# JOSD1, Josephin-1, Homo sapiens

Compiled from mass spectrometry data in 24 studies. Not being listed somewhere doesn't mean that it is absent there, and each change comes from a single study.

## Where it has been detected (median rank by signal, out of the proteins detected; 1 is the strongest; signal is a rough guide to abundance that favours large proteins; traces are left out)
HEK293 cells — rank 3600 of 8200 (4 studies, 2100 to 5400)
MCF7 cells — rank 4400 of 8900 (1 study)
iPSC-derived macrophages — rank 5500 of 9100 (1 study)
colon organoids — rank 5100 of 7400 (1 study)
LP-1 cells — rank 5500 of 8100 (1 study)
Flp-In T-REx 293 cells — rank 5800 of 8300 (1 study)
MDA-MB-468 cells — rank 7300 of 11000 (1 study)
HCT116 cells — rank 7500 of 11000 (1 study)

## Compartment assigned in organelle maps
plasma membrane — HEK293 cells

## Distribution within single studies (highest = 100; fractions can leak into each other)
BT-549 cells 100, HCC1937 cells 76, SUM185PE cells 76, MDA-MB-453 cells 69, down to HCC2157 cells 52
fractions of MDA-MB-231 cells: small extracellular vesicles 100, blebbisomes 45, motile vesicles 39, large extracellular vesicles 16

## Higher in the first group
Torin plus CK2 inhibitor vs Torin alone, in cultured human cells (FamC set): 1.4x (n=4)
LYSET knockout vs wild type, in lysosomes purified from human HEK293T cells: 2.9x (n=3)
day 11 of differentiation vs day 0 iPSCs, in human Ff-I01 iPSCs differentiated into hepatocyte-like cells in 2D culture: 2.1x (n=3)
day 13 of differentiation vs day 0 iPSCs, in human Ff-I01 iPSCs differentiated into hepatocyte-like cells in 2D culture: 3.3x (n=3)
day 17 of differentiation vs day 0 iPSCs, in human Ff-I01 iPSCs differentiated into hepatocyte-like cells in 2D culture: 4.5x (n=2)
day 21 of differentiation vs day 0 iPSCs, in human Ff-I01 iPSCs differentiated into hepatocyte-like cells in 2D culture: 2.7x (n=3)
erdafitinib-resistant vs parental, in human JMSU1 bladder cancer cells: 1.6x (n=3)
EZH2 inhibitor vs DMSO, in human OCI-Ly18 diffuse large B cell lymphoma cells: 1.5x (n=4)
DOT1L inhibitor plus EZH2 inhibitor vs DMSO, in human OCI-Ly18 diffuse large B cell lymphoma cells: 1.5x (n=4)
500 nM brequinar (7 days) vs DMSO, in human PaTu-8902 pancreatic cancer cells: 1.4x (n=3)
5 uM brequinar (7 days) vs DMSO, in human PaTu-8902 pancreatic cancer cells: 1.4x (n=3)
EZH2 inhibitor vs DMSO, in human SU-DHL-6 diffuse large B cell lymphoma cells: 1.8x (n=4)
acidic pH 6.4 vs pH 7.4, both in hypoxia, in human SW1222 colorectal cancer cells: 2.6x (n=3)

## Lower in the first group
narciclasine (24 h) vs DMSO, in human HMC3 microglial cells: 1.9x (n=3)
Torin2 (24 h) vs DMSO, in human HMC3 microglial cells: 2.5x (n=3)
IFN-γ (24 h) vs no IFN-γ, both with negative control siRNA, in human NCI-H1944 lung adenocarcinoma cells: 1.4x (n=3)
IFN-γ (24 h) vs no IFN-γ, both with PTP4A1 siRNA, in human NCI-H1944 lung adenocarcinoma cells: 1.4x (n=3)

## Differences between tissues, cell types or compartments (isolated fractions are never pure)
nucleus vs cytosol, resting cells, in Homo sapiens CD4+ T cells: 3x higher (n=3)
MoVes vs small EVs, in extracellular vesicles from human MDA-MB-231 breast cancer cells: 2.5x lower (n=3)

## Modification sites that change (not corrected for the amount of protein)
S15 phosphorylation (Q15040): cisplatin for 24 h vs untreated, V5-CT45 cells, in human OVCAR5 ovarian cancer cells: 1.6x lower (n=4)